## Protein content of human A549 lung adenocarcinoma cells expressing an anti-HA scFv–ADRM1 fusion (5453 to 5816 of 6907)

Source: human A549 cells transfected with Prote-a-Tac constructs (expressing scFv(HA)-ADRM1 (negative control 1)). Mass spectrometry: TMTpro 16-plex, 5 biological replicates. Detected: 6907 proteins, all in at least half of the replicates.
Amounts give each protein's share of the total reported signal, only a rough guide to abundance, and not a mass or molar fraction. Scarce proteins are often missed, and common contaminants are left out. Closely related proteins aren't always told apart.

RPP40: 16 ppm; DRAP1: 16 ppm; DERPC: 16 ppm; MED22: 16 ppm; LHPP: 16 ppm; EML3: 16 ppm; RRAGC: 16 ppm; TMEM192: 16 ppm; TUBGCP5: 16 ppm; POLR1D: 16 ppm; FKRP: 16 ppm; GALNT12: 16 ppm; KIF5C: 16 ppm; SUMF1: 16 ppm; CHM: 16 ppm; BLOC1S3: 16 ppm; RASSF7: 16 ppm.
PEX13: 16 ppm; NFIA: 16 ppm; VMA12: 16 ppm; GALNT10: 16 ppm; PIGG: 16 ppm; RSBN1: 16 ppm; MUC5AC: 16 ppm; NARF: 16 ppm; ECSIT: 16 ppm; RPAP2: 16 ppm; MBLAC1: 16 ppm; COX6B1: 16 ppm; VPS41: 16 ppm; ROR1: 16 ppm; BMPR1B: 16 ppm; CEP135: 16 ppm; TMX4: 16 ppm.
PNKD: 16 ppm; PANK3: 16 ppm; TRMT2A: 16 ppm; STX6: 16 ppm; AKTIP: 16 ppm; TMEM237: 16 ppm; ZNF574: 16 ppm; SLC26A6: 16 ppm; RBMS1: 16 ppm; IFNGR1: 16 ppm; AGAP1: 16 ppm; TPRKB: 16 ppm; EXTL2: 16 ppm; ANTKMT: 16 ppm; ZWINT: 16 ppm; DIP2A: 16 ppm; CEP20: 16 ppm.
SLC25A40: 16 ppm; LCMT2: 16 ppm; SDR39U1: 16 ppm; TPCN1: 16 ppm; THTPA: 16 ppm; APOBEC3C: 16 ppm; CCNL2: 16 ppm; CORO2A: 16 ppm; RBKS: 16 ppm; NOL4L: 15 ppm; TP53: 15 ppm; KCTD5: 15 ppm; CACFD1: 15 ppm; MYCBP: 15 ppm; PLEKHM2: 15 ppm; FANCG: 15 ppm; OSGEPL1: 15 ppm.
FKBPL: 15 ppm; CCDC97: 15 ppm; DOCK8: 15 ppm; TBC1D24: 15 ppm; BUD31: 15 ppm; NOTCH1: 15 ppm; DTL: 15 ppm; IFRD2: 15 ppm; KCTD10: 15 ppm; MMTAG2: 15 ppm; SLC37A4: 15 ppm; TAF12: 15 ppm; B4GALNT1: 15 ppm; ALKBH1: 15 ppm; RC3H1: 15 ppm; DIS3L: 15 ppm; RAD9A: 15 ppm.
TBL1X: 15 ppm; RHOB: 15 ppm; NEK1: 15 ppm; TULP3: 15 ppm; NUDT2: 15 ppm; NFYC: 15 ppm; TMEM164: 15 ppm; RALGAPA1: 15 ppm; ESS2: 15 ppm; GPRC5C: 15 ppm; THAP12: 15 ppm; PYGM: 15 ppm; FRMD4A: 15 ppm; SDHAF3: 15 ppm; HID1: 15 ppm; Mgu: 15 ppm; CDC26: 15 ppm.
DPCD: 15 ppm; HDHD3: 15 ppm; ABL2: 15 ppm; IQSEC2: 15 ppm; DNA2: 15 ppm; SEC11C: 15 ppm; CERS6: 15 ppm; SIPA1: 15 ppm; POLR3H: 15 ppm; CRYM: 15 ppm; E2F4: 15 ppm; SSX2IP: 15 ppm; CDCP1: 15 ppm; RBMX2: 15 ppm; NFYA: 15 ppm; SFXN2: 15 ppm; TMEM9: 15 ppm.
LYRM4: 15 ppm; SLC30A5: 15 ppm; GATAD1: 15 ppm; NAA20: 15 ppm; OSBPL2: 15 ppm; DCTN6: 15 ppm; CD99L2: 15 ppm; ARL2BP: 15 ppm; ARV1: 15 ppm; SETD7: 15 ppm; SFT2D3: 15 ppm; POLE2: 15 ppm; SLC35A2: 15 ppm; BARD1: 15 ppm; TRMU: 15 ppm; B3GLCT: 15 ppm; TBC1D8B: 15 ppm.
GOSR2: 15 ppm; SLC25A26: 15 ppm; NR2C2AP: 15 ppm; LRP10: 15 ppm; CD46: 15 ppm; GRN: 15 ppm; RPP14: 15 ppm; MTRES1: 15 ppm; USE1: 15 ppm; DDX11: 15 ppm; NT5C3B: 15 ppm; RNF114: 15 ppm; ZCCHC17: 15 ppm; NDRG2: 15 ppm; CMTM3: 15 ppm; SLC7A6OS: 15 ppm; TMEM161A: 15 ppm.
PEX2: 15 ppm; IL6ST: 14 ppm; STX17: 14 ppm; STN1: 14 ppm; FAM117B: 14 ppm; INO80C: 14 ppm; MCM8: 14 ppm; PCBD2: 14 ppm; RING1: 14 ppm; DNAAF2: 14 ppm; PADI3: 14 ppm; BRIP1: 14 ppm; HOMER3: 14 ppm; PYROXD1: 14 ppm; CCDC102A: 14 ppm; LIN9: 14 ppm; NTRK3: 14 ppm.
POLR2L: 14 ppm; DOCK6: 14 ppm; KPTN: 14 ppm; CENPU: 14 ppm; SLC9A6: 14 ppm; GDPGP1: 14 ppm; DYNC2I2: 14 ppm; TK2: 14 ppm; MTNAP1: 14 ppm; PIAS4: 14 ppm; PPP1R13B: 14 ppm; PLCD1: 14 ppm; SLC25A15: 14 ppm; SRP19: 14 ppm; MEA1: 14 ppm; LIMD2: 14 ppm; NFKBIB: 14 ppm.
WWP1: 14 ppm; KNL1: 14 ppm; MCL1: 14 ppm; CEP350: 14 ppm; CRADD: 14 ppm; GNB1L: 14 ppm; CTIF: 14 ppm; CBR4: 14 ppm; ST6GAL2: 14 ppm; ARHGAP11A: 14 ppm; MCAT: 14 ppm; TSR3: 14 ppm; ABT1: 14 ppm; TAF10: 14 ppm; RP9: 14 ppm; TECPR2: 14 ppm; AGTPBP1: 14 ppm.
FTSJ1: 14 ppm; RAP2C: 14 ppm; CKAP2L: 14 ppm; SEPHS2: 14 ppm; CEP41: 14 ppm; VGLL4: 14 ppm; SLC25A46: 14 ppm; LZTS2: 14 ppm; AGPAT1: 14 ppm; SOX9: 14 ppm; ME3: 14 ppm; METTL8: 14 ppm; DCTD: 14 ppm; GDAP2: 14 ppm; CDCA7L: 14 ppm; PSD3: 14 ppm; KRT19: 14 ppm.
UHRF2: 14 ppm; TTC9C: 14 ppm; RAVER2: 14 ppm; MBD4: 14 ppm; CSRP2: 14 ppm; PRKCE: 14 ppm; FBXO28: 14 ppm; POLR1F: 14 ppm; EEPD1: 14 ppm; ENSEMBL:ENSBTAP00000032840 ((Bos taurus) similar to apolipoprotein B, partial): 14 ppm; FBXO4: 14 ppm; PDE6D: 14 ppm; WWC3: 14 ppm; PPFIBP2: 14 ppm; FHIP2B: 14 ppm; TYW5: 14 ppm; PRKD1: 14 ppm.
KATNA1: 14 ppm; JADE1: 14 ppm; RESF1: 14 ppm; PI4K2B: 14 ppm; STX16: 14 ppm; INPP4A: 14 ppm; C9orf72: 14 ppm; BLTP2: 14 ppm; HK2: 14 ppm; OSGEP: 14 ppm; PRMT9: 14 ppm; SELENOT: 14 ppm; MAGI3: 13 ppm; KCTD2: 13 ppm; ZFYVE1: 13 ppm; TIMM10: 13 ppm; RPUSD4: 13 ppm.
TIMM8A: 13 ppm; AP1S3: 13 ppm; PCLAF: 13 ppm; NDUFB1: 13 ppm; SNRNP27: 13 ppm; PLA2G15: 13 ppm; QPCTL: 13 ppm; RIC1: 13 ppm; GMEB2: 13 ppm; TBCK: 13 ppm; PAXIP1: 13 ppm; DEPDC7: 13 ppm; SP3: 13 ppm; CHURC1: 13 ppm; CHD6: 13 ppm; PDZK1: 13 ppm; FLCN: 13 ppm.
DENND6A: 13 ppm; PIGW: 13 ppm; FAIM: 13 ppm; SC5D: 13 ppm; PDK2: 13 ppm; XXYLT1: 13 ppm; STEAP3: 13 ppm; LSM1: 13 ppm; FAM120C: 13 ppm; TYSND1: 13 ppm; RXRA: 13 ppm; R3HCC1: 13 ppm; WDR6: 13 ppm; CLDN1: 13 ppm; GUK1: 13 ppm; SOCS6: 13 ppm; SCRN3: 13 ppm.
PRR11: 13 ppm; CLDN2: 13 ppm; DPP8: 13 ppm; LYRM7: 13 ppm; USP1: 13 ppm; ARID3A: 13 ppm; BLOC1S1: 13 ppm; MTAP: 13 ppm; POT1: 13 ppm; RNF145: 13 ppm; MTMR3: 13 ppm; P3H4: 13 ppm; PDCD2: 13 ppm; GAMT: 13 ppm; DDA1: 13 ppm; PXMP4: 13 ppm; RMI1: 13 ppm.
MYO1D: 13 ppm; DGKA: 13 ppm; NME6: 13 ppm; RBM41: 13 ppm; MAN1A2: 13 ppm; PUSL1: 13 ppm; VPS37A: 13 ppm; TRIM6: 13 ppm; VPS13D: 13 ppm; DNAJC12: 13 ppm; IDNK: 13 ppm; CENPI: 13 ppm; CRCP: 13 ppm; NTAN1: 13 ppm; FBXW9: 13 ppm; CDK8: 13 ppm; ATAT1: 13 ppm.
GLI2: 13 ppm; RFXANK: 13 ppm; KIFAP3: 13 ppm; L3MBTL2: 13 ppm; FAM111B: 13 ppm; MED30: 13 ppm; CEP76: 13 ppm; CCDC14: 13 ppm; MTARC1: 13 ppm; POLR2M: 13 ppm; GPR89B: 13 ppm; LAMTOR5: 13 ppm; BOLA3: 13 ppm; RALBP1: 13 ppm; PWWP2A: 13 ppm; SLC25A25: 13 ppm; STK11IP: 13 ppm.
INTS15: 13 ppm; PSMG4: 13 ppm; RRN3: 13 ppm; CDAN1: 13 ppm; BRD1: 13 ppm; APLP2: 13 ppm; ZSWIM8: 13 ppm; HEMK2: 13 ppm; RSAD1: 13 ppm; PCGF6: 13 ppm; ZBTB7B: 13 ppm; DENND3: 13 ppm; FAM118B: 13 ppm; FAM83G: 13 ppm; DALRD3: 12 ppm; RLIM: 12 ppm; CARD19: 12 ppm.
DZIP3: 12 ppm; KDM1B: 12 ppm; ZBED1: 12 ppm; ZNRD2: 12 ppm; ARL5B: 12 ppm; WDR45: 12 ppm; MRPL52: 12 ppm.